glcD – Glycolate oxidase, Helicobacter pylori

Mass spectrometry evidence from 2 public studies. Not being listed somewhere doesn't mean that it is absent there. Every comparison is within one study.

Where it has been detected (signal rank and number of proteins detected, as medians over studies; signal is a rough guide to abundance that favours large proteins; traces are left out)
• cultured cells — no. 750 of 1900 (2 studies, 560 to 940)

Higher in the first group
• shaving supernatant of live Helicobacter pylori strain J99 cells; trypsin shaving vs no trypsin, 10 min, unfixed cells: 2.6-fold (n=4)
• shaving supernatant of live Helicobacter pylori strain J99 cells; trypsin shaving vs no trypsin, 20 min, unfixed cells: 3-fold (n=4)
• shaving supernatant of live Helicobacter pylori strain J99 cells; trypsin shaving vs no trypsin, 30 min, unfixed cells: 2.9-fold (n=4)
• shaving supernatant of live Helicobacter pylori strain J99 cells; trypsin shaving vs no trypsin, 30 min, PFA-fixed cells: 1.5-fold (n=4)